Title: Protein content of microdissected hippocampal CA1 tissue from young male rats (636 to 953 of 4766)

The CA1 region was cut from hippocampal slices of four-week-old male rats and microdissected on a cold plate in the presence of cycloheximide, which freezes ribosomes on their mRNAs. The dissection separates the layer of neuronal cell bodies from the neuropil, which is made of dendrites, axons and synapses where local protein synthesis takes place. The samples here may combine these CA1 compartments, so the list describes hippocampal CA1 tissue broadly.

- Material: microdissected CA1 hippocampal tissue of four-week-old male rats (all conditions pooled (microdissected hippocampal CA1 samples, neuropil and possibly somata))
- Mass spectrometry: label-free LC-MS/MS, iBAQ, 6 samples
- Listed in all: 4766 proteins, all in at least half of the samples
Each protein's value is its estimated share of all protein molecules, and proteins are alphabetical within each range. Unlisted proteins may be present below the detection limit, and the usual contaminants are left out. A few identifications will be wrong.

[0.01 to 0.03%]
A0A0G2K3V4; A0A146J2K6; Abracl; Acetyl-CoA acetyltransferase, cytosolic (Acat2); ATP-citrate synthase (Acly); Acyl-CoA thioesterase 9 (Acot9); Low molecular weight phosphotyrosine protein phosphatase (Acp1); Alpha-actinin-4 (Actn4); Alpha-centractin (Actr1a); Actin related protein 3B (Actr3b); Centaurin beta (Adap1); Gamma-adducin (Add3); Alcohol dehydrogenase class-3 (Adh5); ArfGAP with GTPase domain, ankyrin repeat and PH domain 3 (Agap3); Activator of 90 kDa heat shock protein ATPase homolog 1 (Ahsa1); Adenylate kinase 4, mitochondrial (Ak4); Aldehyde dehydrogenase, mitochondrial (Aldh2); Methylmalonate-semialdehyde/malonate-semialdehyde dehydrogenase [acylating], mitochondrial (Aldh6a1).
Alpha-1,3/1,6-mannosyltransferase ALG2 (Alg2); Ankyrin 2 (Ank2); Annexin (Anxa11); Annexin A3 (Anxa3); Annexin A6 (Anxa6); AP-3 complex subunit beta (Ap3b2); AP-3 complex subunit mu-2 (Ap3m2); Adaptor related protein complex 3 subunit sigma 1 (Ap3s1); MICOS complex subunit (Apoo); ADP-ribosylation factor 5 (Arf5); ADP-ribosylation factor GTPase-activating protein 1 (Arfgap1); ADP-ribosylation factor-like protein 3 (Arl3); PRA1 family protein 3 (Arl6ip5); ADP-ribosylation factor like GTPase 8A (Arl8a); Actin-related protein 2/3 complex subunit 5-like protein (Arpc5l); Caytaxin (Atcay); Atlastin-1 (Atl1); Sodium/potassium-transporting ATPase subunit beta-3 (Atp1b3).
ATPase inhibitor, mitochondrial (Atp5if1); V-type proton ATPase 16 kDa proteolipid subunit c (Atp6v0c); Phospholipid-transporting ATPase (Atp8a1); Blvrb; BolA-like protein 2 (Bola2); Protein bassoon (Bsn); Voltage-dependent calcium channel subunit alpha-2/delta-1 (Cacna2d1); Calcyclin-binding protein (Cacybp); Cell adhesion molecule 1 (Cadm1); Cell adhesion molecule 4 (Cadm4); F-actin-capping protein subunit alpha-1 (Capza1); Carbonyl reductase [NADPH] 1 (Cbr1); T-complex protein 1 subunit delta (Cct4); OX-2 membrane glycoprotein (Cd200); Leukocyte surface antigen CD47 (Cd47); CD59 glycoprotein (Cd59); Hsp90 co-chaperone Cdc37 (Cdc37); CDC42 small effector protein 2 (Cdc42se2).
Cyclin-dependent kinase 5 (Cdk5); CUGBP Elav-like family member 2 (Celf2); Coiled-coil-helix-coiled-coil-helix domain containing 3 (Chchd3); MICOS complex subunit Mic25 (Chchd6); Clusterin (Clu); UMP-CMP kinase (Cmpk1); Cytosolic non-specific dipeptidase (Cndp2); COP9 signalosome complex subunit 6 (Cops6); COP9 signalosome complex subunit 8 (Cops8); Coronin-1B (Coro1b); Coronin (Coro1c); Carboxypeptidase E (Cpe); Copine-4 (Cpne4); Copine-7 (Cpne7); Cysteine-rich protein 2 (Crip2); Adapter molecule crk (Crk); Casein kinase II subunit alpha (Csnk2a1); Casein kinase II subunit beta (Csnk2b).
Chondroitin sulfate proteoglycan 5 (Cspg5); Cysteine and glycine-rich protein 1 (Csrp1); Cystatin-B (Cstb); C-terminal-binding protein 1 (Ctbp1); Cathepsin B (Ctsb); Cathepsin D (Ctsd); Cytochrome b5 (Cyb5a); Cytochrome b5 type B (Cyb5b); NADH-cytochrome b5 reductase 3 (Cyb5r3); Dynactin subunit 1 (Dctn1); Dynactin 3-like 1 (Dctn3); N(G),N(G)-dimethylarginine dimethylaminohydrolase 1 (Ddah1); Spliceosome RNA helicase Ddx39b (Ddx39b); Probable ATP-dependent RNA helicase DDX5 (Ddx5); Diras2; Disks large homolog 3 (Dlg3); Dmx-like 2 (Dmxl2); Dipeptidyl peptidase 3 (Dpp3).
Cytoplasmic dynein 1 heavy chain 1 (Dync1h1); Dynein light chain Tctex-type 3 (Dynlt3); Enoyl-CoA hydratase, mitochondrial (Echs1); Elongation factor 1-beta (Eef1b2); Eukaryotic translation initiation factor 1 (Eif1); Band 4.1-like protein 1 (Epb41l1); Receptor protein-tyrosine kinase (Epha4); Epsin-1 (Epn1); Enhancer of rudimentary homolog (Erh); Electron transfer flavoprotein subunit alpha, mitochondrial (Etfa); Electron transfer flavoprotein subunit beta (Etfb); Oxaloacetate tautomerase Fahd2a, mitochondrial (Fahd2a); Protein FAM162A (Fam162a); Fatty acid synthase (Fasn); Small ribosomal subunit protein eS30 (Fau); Neural F box protein NFB42 (Fbxo2); Fumarate hydratase, mitochondrial (Fh); Peptidyl-prolyl cis-trans isomerase FKBP1B (Fkbp1b).
Peptidyl-prolyl cis-trans isomerase (Fkbp2); Peptidyl-prolyl cis-trans isomerase (Fkbp3); Fus RNA binding protein (Fus); Gamma-aminobutyric acid receptor-associated protein-like 1 (Gabarapl1); Gamma-aminobutyric acid receptor-associated protein-like 2 (Gabarapl2); Glutamate decarboxylase 2 (Gad2); Glucosidase II alpha subunit (Ganab); Ganglioside-induced differentiation-associated protein 1 (Gdap1); Ganglioside-induced differentiation-associated protein 1-like 1 (Gdap1l1); ATPase Get3 (Get3); ARF GTPase-activating protein GIT1 (Git1); Glutaredoxin-related protein 5, mitochondrial (Glrx5); Glypican-1 (Gpc1); Glycerol-3-phosphate dehydrogenase (Gpd1l); Glycerol-3-phosphate dehydrogenase, mitochondrial (Gpd2); Glutamate receptor ionotropic, NMDA 2B (Grin2b); Glycogen synthase kinase-3 alpha (Gsk3a); Glycogen synthase kinase-3 beta (Gsk3b).
Glutathione S-transferase alpha-3 (Gsta3); Glutathione S-transferase Mu 1 (Gstm1); Glutathione S-transferase Mu 5 (Gstm5); Histone H1.0 (H1-0); Trifunctional enzyme subunit alpha, mitochondrial (Hadha); Trifunctional enzyme subunit beta, mitochondrial (Hadhb); Hydroxyacylglutathione hydrolase, mitochondrial (Hagh); Hyaluronan and proteoglycan link protein 4 (Hapln4); 3-hydroxyisobutyrate dehydrogenase, mitochondrial (Hibadh); Heterogeneous nuclear ribonucleoprotein A0 (Hnrnpa0); Hippocalcin-like protein 4 (Hpcal4); Heat shock factor-binding protein 1 (Hsbp1); 3-hydroxyacyl-CoA dehydrogenase type-2 (Hsd17b10); Isocitrate dehydrogenase [NADP] cytoplasmic (Idh1); Isocitrate dehydrogenase [NADP], mitochondrial (Idh2); Protein IMPACT (Impact); Importin subunit beta-1 (Kpnb1); GTPase KRas (Kras).
LanC-like protein 2 (Lancl2); Mitochondrial proton/calcium exchanger protein (Letm1); Galectin (Lgalsl); Protein lin-7 homolog C (Lin7c); Amine oxidase [flavin-containing] B (Maob); Microtubule-associated protein (Map4); MARCKS-related protein (Marcksl1); Matrin-3 (Matr3); Calcium uniporter protein (Mcu); Monoglyceride lipase (Mgll); MOB-like protein phocein (Mob4); Mitochondrial pyruvate carrier 2 (Mpc2); MAGUK p55 subfamily member 2 (Mpp2); ATP synthase F(0) complex subunit 8 (Mt-atp8); NADH-ubiquinone oxidoreductase chain 1 (Mt-nd1); NADH-ubiquinone oxidoreductase chain 5 (Mt-nd5); Unconventional myosin-Va (Myo5a); Nucleosome assembly protein 1-like 4 (Nap1l4).
Asparagine--tRNA ligase, cytoplasmic (Nars1); Neurocalcin-delta (Ncald); Neuronal calcium sensor 1 (Ncs1); Protein NDRG3 (Ndrg3); Protein NDRG4 (Ndrg4); NADH dehydrogenase [ubiquinone] 1 beta subcomplex subunit 11, mitochondrial (Ndufb11); NADH dehydrogenase [ubiquinone] 1 beta subcomplex subunit 3 (Ndufb3l1); Ndufb6; NADH dehydrogenase [ubiquinone] iron-sulfur protein 8, mitochondrial (Ndufs8); N-terminal EF-hand calcium-binding protein 2 (Necab2); Ubiquitin-like protein NEDD8 (Nedd8); Neurofilament light polypeptide (Nefl); Neurofilament medium polypeptide (Nefm); Neurofascin (Nfasc); Glioblastoma amplified sequence (Nipsnap2); Neuronal pentraxin receptor (Nptxr); Neuronal cell adhesion molecule (Nrcam); Neuritin (NRN1).
NSFL1 cofactor p47 (Nsfl1c); Diphosphoinositol polyphosphate phosphohydrolase 1 (Nudt3); Ornithine aminotransferase, mitochondrial (Oat); Obg-like ATPase 1 (Ola1); Oligodendrocyte-myelin glycoprotein (Omg); Dynamin-like GTPase OPA1, mitochondrial (Opa1); Hemoglobin subunit beta-2 (P11517); Protein disulfide-isomerase (P4hb); Polyadenylate-binding protein 1 (Pabpc1); Serine/threonine-protein kinase PAK 1 (Pak1); Pyruvate carboxylase, mitochondrial (Pc); Protocadherin 1 (Pcdh1); Calmodulin regulator protein PCP4 (Pcp4); ProSAAS (Pcsk1n); Prenylcysteine oxidase 1 (Pcyox1); 28 kDa heat- and acid-stable phosphoprotein (Pdap1); cGMP-dependent 3',5'-cyclic phosphodiesterase (Pde2a); Dihydrolipoamide acetyltransferase component of pyruvate dehydrogenase complex (Pdhx).
Protein disulfide-isomerase A6 (Pdia6); Chronophin (Pdxp); Prefoldin subunit 4 (Pfdn4); Prefoldin subunit 5 (Pfdn5); ATP-dependent 6-phosphofructokinase, liver type (Pfkl); 6-phosphogluconate dehydrogenase, decarboxylating (Pgd); 6-phosphogluconolactonase (Pgls); Phosphoglucomutase-1 (Pgm1); D-3-phosphoglycerate dehydrogenase (Phgdh); Phpt1; Phytanoyl-CoA hydroxylase-interacting protein-like (Phyhipl); Phosphatidylinositol 5-phosphate 4-kinase type-2 beta (Pip4k2b); Phosphatidylinositol 4-phosphate 5-kinase type-1 gamma (Pip5k1c); 1-phosphatidylinositol 4,5-bisphosphate phosphodiesterase beta-1 (Plcb1); Phospholipid phosphatase-related protein type 4 (Plppr4); Serine/threonine-protein phosphatase PP1-beta catalytic subunit (Ppp1cb); Neurabin-2 (Ppp1r9b); Serine/threonine-protein phosphatase 2A 55 kDa regulatory subunit B alpha isoform (Ppp2r2a).
Serine/threonine-protein phosphatase 2A activator (Ppp2r4); cAMP-dependent protein kinase type II-beta regulatory subunit (Prkar2b); Protein kinase C alpha type (Prkca); Protein kinase C epsilon type (Prkce); Glucosidase 2 subunit beta (Prkcsh); Major prion protein (Prnp); Peroxiredoxin-like 2A (Prxl2a); Prosaposin (Psap); Pleckstrin and Sec7 domain containing 3 (Psd3); Proteasome subunit alpha type-1 (Psma1); Proteasome subunit alpha type-2 (Psma2); Proteasome subunit alpha type-3 (Psma3); Proteasome subunit alpha type-4 (Psma4); Proteasome subunit beta type-1 (Psmb1); Proteasome subunit beta type-4 (Psmb4); Proteasome subunit beta type-5 (Psmb5); Proteasome subunit beta type-6 (Psmb6); 26S proteasome regulatory subunit 10B (Psmc6).
26S proteasome non-ATPase regulatory subunit 11 (Psmd11); 26S proteasome non-ATPase regulatory subunit 4 (Psmd4); Protein-tyrosine kinase 2-beta (Ptk2b); Dihydropteridine reductase (Qdpr); Ras-related protein Rab-10 (Rab10); Ras-related protein Rab-18 (Rab18); small monomeric GTPase (Rab5b); Rac family small GTPase 3 (Rac3); UV excision repair protein RAD23 homolog B (Rad23b); RAS protein activator like 1 (Rasal1); Regulator of G-protein signaling 7 (Rgs7); Protein rogdi homolog (Rogdi); Rabphilin-3A (Rph3a); Large ribosomal subunit protein uL16 (Rpl10); Large ribosomal subunit protein uL5 (Rpl11); Large ribosomal subunit protein uL13 (Rpl13a); Large ribosomal subunit protein eL14 (Rpl14); Large ribosomal subunit protein eL15 (Rpl15).
Large ribosomal subunit protein eL20 (Rpl18a); Large ribosomal subunit protein eL21 (Rpl21); Large ribosomal subunit protein uL15 (Rpl27a); Large ribosomal subunit protein eL28 (Rpl28); Large ribosomal subunit protein eL29 (Rpl29); Large ribosomal subunit protein eL31 (Rpl31); Large ribosomal subunit protein eL43 (Rpl37a); Large ribosomal subunit protein uL2 (Rpl8); Small ribosomal subunit protein uS15 (Rps13); Small ribosomal subunit protein eS17 (Rps17); Small ribosomal subunit protein eS19 (Rps19); Small ribosomal subunit protein uS5 (Rps2); Small ribosomal subunit protein eS21 (Rps21); Small ribosomal subunit protein eS26 (Rps26); Small ribosomal subunit protein uS7 (Rps5); Small ribosomal subunit protein eS7 (Rps7); Protein RUFY3 (Rufy3); S100a13.
Serine--tRNA ligase, cytoplasmic (Sars1); Succinate dehydrogenase cytochrome b560 subunit, mitochondrial (Sdhc); Vesicle-trafficking protein SEC22b (Sec22b); Septin-2 (Septin2); Splicing factor proline/glutamine rich (Polypyrimidine tract binding protein associated) (Sfpq); Small glutamine-rich tetratricopeptide repeat-containing protein alpha (Sgta); Solute carrier family 2, facilitated glucose transporter member 3 (Slc2a3); Vesicular inhibitory amino acid transporter (Slc32a1); Sodium/calcium exchanger 1 (Slc8a1); Small ArfGAP 1 (Smap1); Small nuclear ribonucleoprotein Sm D2 (Snrpd2); Small nuclear ribonucleoprotein Sm D3 (Snrpd3); Sorting nexin-3 (Snx3); SRC kinase signaling inhibitor 1 (Srcin1); LOC683667 protein (Sri); Serine/arginine-rich splicing factor 1 (Srsf1); Serine/arginine-rich splicing factor 2 (Srsf2); Syntaxin-12 (Stx12).
Activated RNA polymerase II transcriptional coactivator p15 (Sub1); Synaptopodin (Synpo); Tardbp; Tubulin-specific chaperone A (Tbca); Very-long-chain enoyl-CoA reductase (Tecr); Acyl-coenzyme A thioesterase THEM4 (Them4); Toll-interacting protein (Tollip); Target of myb1 like 2 membrane trafficking protein (Tom1l2); Mitochondrial import receptor subunit TOM20 homolog (Tomm20); Mitochondrial import receptor subunit TOM22 homolog (Tomm22); Tumor protein D52 (Tpd52); Tripartite motif-containing protein 2 (Trim2); Tetraspanin (Tspan7); Tubb6; Twinfilin-1 (Twf1); Twinfilin actin-binding protein 2 (Twf2); Ubiquitin-conjugating enzyme E2 D3 (Ube2d3); Ube2m.
Ubiquitin conjugating enzyme E2 V1 (Ube2v1); Ubiquitin carboxyl-terminal hydrolase isozyme L3 (Uchl3); Ubiquitin carboxyl-terminal hydrolase (Usp5); Vesicle-associated membrane protein-associated protein B (Vapb); Synaptic vesicle membrane protein VAT-1 homolog (Vat1); VPS26 retromer complex component B (Vps26b); Vacuolar protein sorting-associated protein 35 (Vps35); Vesicle trafficking 1 (Vta1); WW domain-binding protein 2 (Wbp2); WD repeat-containing protein 7 (Wdr7); WAS/WASL-interacting protein family member 3 (Wipf3); Synaptobrevin homolog YKT6 (Ykt6).